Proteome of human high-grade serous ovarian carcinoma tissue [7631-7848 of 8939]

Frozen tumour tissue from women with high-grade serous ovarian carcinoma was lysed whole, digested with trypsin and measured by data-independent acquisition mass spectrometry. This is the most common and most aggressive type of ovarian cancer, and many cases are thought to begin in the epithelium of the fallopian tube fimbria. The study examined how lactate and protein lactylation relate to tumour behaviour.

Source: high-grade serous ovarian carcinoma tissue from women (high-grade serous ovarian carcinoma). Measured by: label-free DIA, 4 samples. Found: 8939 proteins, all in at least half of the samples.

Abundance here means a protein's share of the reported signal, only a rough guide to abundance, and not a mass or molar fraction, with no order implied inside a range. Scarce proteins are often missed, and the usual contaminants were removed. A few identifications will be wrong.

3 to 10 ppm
symbol,accession
ABHD4,Q8TB40
ABHD6,Q9BV23
ACTMAP,Q5BKX5
ADARB1,P78563
ADHFE1,Q8IWW8
ANKIB1,Q9P2G1
ANKRD16,Q6P6B7
AP4B1,Q9Y6B7
ARFGEF3,Q5TH69
ARHGAP30,Q7Z6I6
ARHGAP6,O43182
ATAT1,Q5SQI0
ATF7,P17544
ATP11A,P98196
ATP1A2,P50993
ATP8A1,Q9Y2Q0
AZU1,P20160
C18orf21,Q32NC0
C2orf88,Q9BSF0
C6orf136,Q5SQH8
CADPS2,Q86UW7
CALCOCO1,Q9P1Z2
CCDC59,Q9P031
CCDC88A,Q3V6T2
CCDC88C,Q9P219
CCNDBP1,O95273
CD274,Q9NZQ7
CDK18,Q07002
CEND1,Q8N111
CFHR4,Q92496
CGREF1,Q99674
CHN1,P15882
CIZ1,Q9ULV3
CLUAP1,Q96AJ1
CNKSR1,Q969H4
COQ10B,Q9H8M1
CSNK1E,P49674
CWF19L2,Q2TBE0
CYTH2,Q99418
DENND1A,Q8TEH3
DMXL2,Q8TDJ6
DNAJC14,Q6Y2X3
DNAJC25,Q9H1X3
DNAJC30,Q96LL9
DOK7,Q18PE1
DPY19L4,Q7Z388
DUS2,Q9NX74
DXO,O77932
DYM,Q7RTS9
EAF1,Q96JC9
EEPD1,Q7L9B9
EIF2AK3,Q9NZJ5
ENTPD2,Q9Y5L3
EPHX4,Q8IUS5
ERCC1,P07992
ERICH5,Q6P6B1
EXT1,Q16394
F3,P13726
FAM20A,Q96MK3
FAM3A,P98173
FANCD2,Q9BXW9
FASTKD1,Q53R41
FBXO6,Q9NRD1
FBXW8,Q8N3Y1
FGD2,Q7Z6J4
FIZ1,Q96SL8
FLCN,Q8NFG4
FOXP4,Q8IVH2
FRRS1,Q6ZNA5
FSD1,Q9BTV5
GAS2L1,Q99501
GNAZ,P19086
GNG7,O60262
GNPTAB,Q3T906
GPAT4,Q86UL3
GPATCH11,Q8N954
GPSM1,Q86YR5
GRB10,Q13322
GSTA4,O15217
GSTCD,Q8NEC7
GTF2H5,Q6ZYL4
GTPBP8,Q8N3Z3
GUCY1A2,P33402
GUF1,Q8N442
HAUS3,Q68CZ6
HAUS4,Q9H6D7
HAUS8,Q9BT25
HDAC8,Q9BY41
HECA,Q9UBI9
HERC6,Q8IVU3
HERPUD1,Q15011
HSPA1L,P34931
ICE2,Q659A1
IGHV1-3,A0A0C4DH29
JMJD7,P0C870
KANSL3,Q9P2N6
KCTD18,Q6PI47
KHNYN,O15037
KLF5,Q13887
KLHL11,Q9NVR0
L3MBTL3,Q96JM7
LDLRAP1,Q5SW96
LMTK2,Q8IWU2
LRMDA,Q9H2I8
LRRC32,Q14392
LYPD1,Q8N2G4
MAN2A2,P49641
MAP2K5,Q13163
MAP4K3,Q8IVH8
MARF1,Q9Y4F3
MASTL,Q96GX5
MBD4,O95243
MCOLN1,Q9GZU1
MEGF8,Q7Z7M0
MEX3C,Q5U5Q3
MFSD1,Q9H3U5
MGRN1,O60291
MISP,Q8IVT2
MLXIP,Q9HAP2
MMP15,P51511
MRAS,O14807
MRGPRF,Q96AM1
NAIP,Q13075
NAPB,Q9H115
NAV1,Q8NEY1
NGFR,P08138
NR2C1,P13056
NSMAF,Q92636
NUDT12,Q9BQG2
NYNRIN,Q9P2P1
OASL,Q15646
OTUD1,Q5VV17
OXNAD1,Q96HP4
PARD3B,Q8TEW8
PATJ,Q8NI35
PCBP4,P57723
PDSS1,Q5T2R2
PEDS1,A5PLL7
PGAM2,P15259
PHF21A,Q96BD5
PHYHIPL,Q96FC7
PIBF1,Q8WXW3
PITPNC1,Q9UKF7
PLXNC1,O60486
PMM1,Q92871
POT1,Q9NUX5
PPP1R9A,Q9ULJ8
PPP2R3A,Q06190
PRKX,P51817
PRMT6,Q96LA8
PRR14,Q9BWN1
PTPN3,P26045
PTPN7,P35236
PUS3,Q9BZE2
PWWP2A,Q96N64
RALGPS2,Q86X27
RASA4,O43374
RBM45,Q8IUH3
RBMX2,Q9Y388
REST,Q13127
RIOK2,Q9BVS4
RLIG1,Q8N999
RNASEH1,O60930
RNF139,Q8WU17
RNPC3,Q96LT9
ROGDI,Q9GZN7
RPAP2,Q8IXW5
SAMSN1,Q9NSI8
SARDH,Q9UL12
SCYL3,Q8IZE3
SEPTIN1,Q8WYJ6
SERPINB8,P50452
SERPINI1,Q99574
SFMBT1,Q9UHJ3
SLC25A26,Q70HW3
SLC2A4,P14672
SLC35A1,P78382
SLC37A2,Q8TED4
SMIM10,Q96HG1
SNX13,Q9Y5W8
SPDL1,Q96EA4
SRPX2,O60687
STRA6,Q9BX79
STX11,O75558
SYNE3,Q6ZMZ3
TAGLN3,Q9UI15
TARS3,A2RTX5
TASP1,Q9H6P5
TCF12,Q99081
TEAD4,Q15561
TMCC3,Q9ULS5
TMEM175,Q9BSA9
TMEM51,Q9NW97
TMEM62,Q0P6H9
TMEM67,Q5HYA8
TMEM69,Q5SWH9
TNFRSF10B,O14763
TRAF3IP1,Q8TDR0
TRMT10A,Q8TBZ6
TXNDC16,Q9P2K2
UBL3,O95164
UNC119,Q13432
USP18,Q9UMW8
VPS13D,Q5THJ4
WDFY3,Q8IZQ1
WDR47,O94967
WDR73,Q6P4I2
WDR76,Q9H967
WRN,Q14191
ZBED5,Q49AG3
ZCRB1,Q8TBF4
ZDHHC21,Q8IVQ6
ZKSCAN8,Q15776
ZMYND11,Q15326
ZNF219,Q9P2Y4
ZNF316,A6NFI3
ZNF672,Q499Z4
ZZZ3,Q8IYH5